Title: Daphnia magna APZ42_023705, Calpain-3

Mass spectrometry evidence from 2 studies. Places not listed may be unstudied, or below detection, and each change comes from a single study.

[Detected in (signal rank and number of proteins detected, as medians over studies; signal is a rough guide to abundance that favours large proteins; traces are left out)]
  whole organism	#710 of 2300 (1 study)
  whole body	#1300 of 4400 (1 study)
  gut	#1800 of 5000 (1 study)